**Rattus norvegicus Pex26, Peroxisomal biogenesis factor 26 [A6ILB8]**

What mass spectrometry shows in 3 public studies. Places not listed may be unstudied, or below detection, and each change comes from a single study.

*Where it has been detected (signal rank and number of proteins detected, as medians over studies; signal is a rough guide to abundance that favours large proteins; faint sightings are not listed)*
• kidney tubules: no. 3200 of 5900 (1 study)
• heart: no. 4500 of 6700 (1 study)
• INS-1E cells: no. 6600 of 10000 (1 study)

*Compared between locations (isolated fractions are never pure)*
• membrane fraction vs total lysate — Rattus norvegicus INS-1E cells — 1.7× higher (n=3)